**Tln2, Talin-2 in Mus musculus (entries 1 to 179 of 359)**

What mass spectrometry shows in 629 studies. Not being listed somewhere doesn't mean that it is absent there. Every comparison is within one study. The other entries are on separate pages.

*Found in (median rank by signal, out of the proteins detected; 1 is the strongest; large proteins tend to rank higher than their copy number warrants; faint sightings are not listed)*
• cortical astrocytes [no. 80 of 6500 (1 study)]
• NSC-34 cells [no. 88 of 6300 (1 study)]
• B16-F10 cells [no. 96 of 7400 (1 study)]
• embryo head [no. 140 of 7400 (1 study)]
• fibroblasts [no. 160 of 7900 (1 study)]
• diaphragm [no. 160 of 6100 (1 study)]
• thoracic aorta [no. 210 of 7900 (1 study)]
• nucleus pulposus [no. 160 of 4300 (1 study)]
• prefrontal cortex [no. 210 of 5600 (4 studies, 90 to 340)]
• ML-1 cells [no. 310 of 7000 (1 study)]
• lung fibroblasts [no. 320 of 7100 (1 study)]
• thalamus [no. 300 of 5200 (2 studies, 65 to 530)]
• posterior presomitic mesoderm [no. 360 of 7400 (1 study)]
• anterior presomitic mesoderm [no. 380 of 7500 (1 study)]
• muscle [no. 270 of 3500 (2 studies, 260 to 270)]
• medial prefrontal cortex [no. 220 of 2400 (1 study)]
• podocytes [no. 350 of 5500 (2 studies, 310 to 390)]
• ventral tegmental area [no. 280 of 3200 (1 study)]
• Th2 cells [no. 530 of 7200 (1 study)]
• mesangial cells [no. 360 of 3500 (1 study)]
• forebrain [no. 440 of 4700 (2 studies, 340 to 530)]
• gonadal white adipocytes [no. 570 of 7600 (1 study)]
• visceral adipose tissue [no. 520 of 6300 (2 studies, 380 to 660)]
• B16 cells [no. 490 of 5600 (1 study)]
• subcutaneous adipose tissue [no. 540 of 6200 (2 studies, 370 to 710)]
• cortical neurons (Mus musculus with West Nile virus) [no. 480 of 4800 (1 study)]
• right atrium [no. 520 of 5500 (2 studies, 330 to 710)]
• somites [no. 620 of 7500 (1 study)]
• lens fiber cells [no. 340 of 2300 (1 study)]
• mixed forebrain culture [no. 420 of 3300 (1 study)]
• heart left ventricle [no. 350 of 2200 (7 studies, 90 to 720)]
• left atrium [no. 560 of 5300 (2 studies, 420 to 700)]
• cardiomyocytes [no. 310 of 1600 (4 studies, 95 to 540)]
• cerebral cortex [no. 540 of 4800 (14 studies, middle half 430 to 1000)]
• N9 microglia [no. 630 of 6300 (1 study)]
• tendon [no. 430 of 3000 (2 studies, 330 to 540)]
• brain [no. 570 of 4400 (45 studies, middle half 230 to 1300)]
• cancer-associated fibroblasts [no. 650 of 5500 (1 study)]
• epididymal white adipose tissue [no. 630 of 4800 (5 studies, 72 to 1300)]
• heart infarct border zone [no. 490 of 2900 (1 study)]
• cardiac outflow tract [no. 720 of 6200 (1 study)]
• alveolar type 2 cells [no. 560 of 3700 (1 study)]
• cultured hippocampal neurons [no. 620 of 4400 (1 study)]
• heart [no. 550 of 3400 (35 studies, middle half 250 to 860)]
• striatum [no. 660 of 4900 (10 studies, middle half 430 to 770)]
• muscle-tendon junction [no. 550 of 3400 (1 study)]
• flexor digitorum brevis muscle [no. 390 of 1700 (1 study)]
• midbrain [no. 690 of 5100 (1 study)]
• olfactory bulb [no. 590 of 3600 (3 studies, 420 to 740)]
• lens [no. 550 of 3100 (2 studies, 530 to 570)]
• mast cells [no. 800 of 6600 (1 study)]
• glomeruli [no. 980 of 9700 (1 study)]
• rectus femoris muscle [no. 550 of 2700 (1 study)]
• soleus muscle [no. 720 of 4500 (6 studies, 300 to 1100)]
• left ventricle [no. 740 of 4700 (6 studies, 240 to 1100)]
• hippocampus [no. 710 of 4200 (45 studies, middle half 410 to 1200)]
• right ventricle [no. 760 of 4800 (4 studies, 560 to 1000)]
• corpus callosum [no. 780 of 5100 (2 studies, 540 to 1000)]
• E0771 cells [no. 850 of 6000 (1 study)]
• colon epithelial cells [no. 920 of 6800 (3 studies, 530 to 1200)]
• retina [no. 620 of 3100 (15 studies, middle half 320 to 1100)]
• Hoxb8 progenitor cells [no. 780 of 4800 (1 study)]
• neural retina [no. 910 of 6200 (2 studies, 370 to 1500)]
• RAW264.7 cells (Mus musculus with Streptococcus suis) [no. 620 of 2800 (1 study)]
• gastric epithelial cells [no. 780 of 4400 (1 study)]
• quadriceps muscle [no. 680 of 3100 (3 studies, 160 to 1600)]
• aortic arch [no. 510 of 1700 (1 study)]
• skeletal muscle [no. 750 of 3600 (13 studies, middle half 420 to 1100)]
• middle cerebral artery [no. 420 of 1100 (1 study)]
• kidney (Mus musculus with Mouse kidney parvovirus) [no. 580 of 2100 (1 study)]
• gonadal adipose tissue [no. 1000 of 6400 (1 study)]
• colon (Mus musculus with Citrobacter rodentium) [no. 880 of 4700 (1 study)]
• frontal cortex [no. 950 of 5400 (2 studies, 740 to 1200)]
• granulosa cells [no. 730 of 3200 (1 study)]
• spinal cord [no. 760 of 3300 (5 studies, 570 to 1200)]
• NIH-3T3 cells [no. 960 of 5300 (6 studies, 510 to 3300)]
• calvarial osteoblasts [no. 930 of 4800 (1 study)]
• head [no. 1000 of 5800 (1 study)]
• pericytes [no. 980 of 5000 (1 study)]
• mini-oocytes [no. 1100 of 6000 (1 study)]
• muscle stem cells [no. 1100 of 5900 (2 studies, 370 to 1800)]
• kidney [no. 980 of 4800 (26 studies, middle half 540 to 1600)]
• extensor digitorum longus muscle [no. 840 of 3400 (2 studies, 500 to 1200)]
• medial forebrain bundle [no. 570 of 1500 (1 study)]
• ventral mesencephalon [no. 570 of 1500 (1 study)]
• MII oocytes [no. 1100 of 5200 (3 studies, 750 to 1700)]
• dorsal root ganglion [no. 1300 of 7900 (3 studies, 95 to 1400)]
• skin fibroblasts [no. 1100 of 5400 (1 study)]
• cortico-hippocampal neurons [no. 920 of 3800 (1 study)]
• glomerular endothelial cells [no. 950 of 4000 (1 study)]
• dentate gyrus [no. 930 of 3800 (2 studies, 640 to 1200)]
• caudate putamen [no. 580 of 1500 (1 study)]
• subcutaneous white adipose tissue [no. 1200 of 6100 (3 studies, 1100 to 1700)]
• embryonic heart ventricle [no. 340 of 500 (1 study)]
• nucleus accumbens [no. 640 of 1700 (4 studies, 460 to 1100)]
• sciatic nerve [no. 1200 of 6400 (5 studies, 120 to 1400)]
• hypothalamus [no. 980 of 3900 (9 studies, middle half 640 to 1200)]
• cortical neurons [no. 1200 of 5500 (7 studies, 120 to 2900)]
• liver endothelial cells [no. 1000 of 4100 (1 study)]
• full-grown oocytes [no. 910 of 3200 (2 studies, 790 to 1000)]
• type II pneumocytes [no. 650 of 1600 (1 study)]
• hippocampal CA pyramidal cell layer [no. 1000 of 3800 (1 study)]
• Pfa1 embryonic fibroblasts [no. 720 of 1900 (1 study)]
• adipose tissue [no. 1300 of 6500 (1 study)]
• intestinal crypts [no. 1000 of 3800 (2 studies, 890 to 1100)]
• 1-cell embryo [no. 820 of 2500 (1 study)]
• triceps brachii muscle [no. 770 of 2000 (1 study)]
• small mesenteric artery [no. 560 of 1100 (1 study)]
• neocortex [no. 1200 of 5100 (1 study)]
• cochlea [no. 620 of 1300 (1 study)]
• hippocampal neurons [no. 1500 of 7300 (2 studies, 800 to 2200)]
• Hoxb8-derived neutrophils [no. 1100 of 3900 (1 study)]
• late 2-cell embryo [no. 1300 of 5200 (2 studies, 980 to 1600)]
• brainstem [no. 1200 of 5000 (2 studies, 950 to 1500)]
• spermatocytes [no. 1500 of 7000 (1 study)]
• 8-cell embryo [no. 1100 of 3900 (2 studies, 1100 to 1200)]
• late 1-cell embryo [no. 1300 of 5200 (2 studies, 950 to 1600)]
• cortex [no. 1200 of 4200 (3 studies, 470 to 1700)]
• cerebellum [no. 1100 of 3600 (11 studies, middle half 820 to 1500)]
• 2-cell embryo [no. 850 of 2200 (1 study)]
• pancreatic epithelial cells [no. 1300 of 5400 (1 study)]
• liver sinusoidal endothelial cells [no. 1500 of 6500 (1 study)]
• ear dermis [no. 800 of 2000 (1 study)]
• motor cortex [no. 830 of 2100 (1 study)]
• 4-cell embryo [no. 1100 of 3600 (2 studies)]
• kidney glomerulus [no. 1700 of 8800 (1 study)]
• hippocampal slice culture [no. 770 of 1800 (1 study)]
• pluripotent stem cells [no. 1600 of 7000 (1 study)]
• spinal cord neural stem cells [no. 1400 of 5400 (1 study)]
• cortical cultures [no. 1200 of 4200 (1 study)]
• Th17 cells [no. 1100 of 3100 (1 study)]
• testis [no. 1500 of 6600 (6 studies, 220 to 3300)]
• sublingual gland [no. 1200 of 3900 (1 study)]
• embryo [no. 1400 of 5400 (2 studies, 1000 to 1800)]
• back skin dermis [no. 840 of 1900 (1 study)]
• circle of Willis [no. 1200 of 4000 (1 study)]
• lung [no. 1400 of 5400 (20 studies, middle half 610 to 2000)]
• fetal liver HSPCs [no. 1200 of 3800 (1 study)]
• C2C12 cells [no. 1600 of 6100 (2 studies, 1100 to 2000)]
• gastrocnemius muscle [no. 1200 of 3400 (5 studies, 250 to 1300)]
• C2C12 myotubes [no. 1200 of 3800 (3 studies, 610 to 2400)]
• cerebral microvessels [no. 980 of 2300 (1 study)]
• distal colon [no. 1600 of 6000 (1 study)]
• spermatogonia [no. 1600 of 5900 (2 studies, 1500 to 1700)]
• large intestine [no. 1800 of 7300 (1 study)]
• primary neurons [no. 2000 of 9200 (1 study)]
• kidney tubules [no. 1600 of 6100 (2 studies, 1600 to 1700)]
• ileum [no. 1600 of 6100 (1 study)]
• dentate gyrus granule cell layer [no. 1300 of 3700 (1 study)]
• calvaria [no. 1400 of 4600 (1 study)]
• tibialis anterior muscle [no. 1000 of 2400 (2 studies, 850 to 1200)]
• cortical GFP-negative cells [no. 1300 of 3900 (2 studies)]
• liver [no. 1500 of 5200 (72 studies, middle half 880 to 2400)]
• spleen [no. 1700 of 6300 (6 studies, 260 to 4900)]
• blastocyst [no. 1400 of 4400 (3 studies, 1100 to 1700)]
• stomach [no. 1900 of 7700 (3 studies, 1500 to 2300)]
• pancreas [no. 1800 of 7000 (3 studies, 150 to 2400)]
• hepatocytes [no. 1800 of 7100 (2 studies, 1100 to 2600)]
• MEF cells [no. 1600 of 5100 (1 study)]
• proximal colon [no. 1700 of 5900 (1 study)]
• cecum [no. 1400 of 4200 (1 study)]
• TtT/GF cells [no. 990 of 2000 (1 study)]
• lung tumor [no. 1700 of 5500 (1 study)]
• forepaw [no. 1300 of 3500 (1 study)]
• cortical cultures (Mus musculus with Human alphaherpesvirus 1) [no. 1500 of 4100 (1 study)]
• colon [no. 1400 of 3400 (11 studies, middle half 1000 to 1700)]
• bone marrow [no. 2000 of 7600 (2 studies, 1700 to 2400)]
• brain endothelial cells [no. 1500 of 4300 (5 studies, 880 to 2200)]
• submandibular gland [no. 1400 of 3900 (1 study)]
• glomerulus [no. 1500 of 4200 (5 studies, 680 to 1900)]
• Purkinje cells [no. 1200 of 2600 (1 study)]
• brown adipose tissue [no. 1600 of 4300 (11 studies, middle half 840 to 1700)]
• gastruloids [no. 1700 of 5000 (1 study)]
• hematopoietic progenitor cells [no. 1900 of 6600 (1 study)]
• embryonic fibroblasts [no. 1900 of 6500 (18 studies, middle half 550 to 2300)]
• tenocytes [no. 1900 of 6200 (1 study)]
• spinal cord stem cell cultures [no. 1700 of 4900 (1 study)]
• CGR8 cells [no. 1900 of 6000 (1 study)]
• cortical projection neurons [no. 960 of 1400 (1 study)]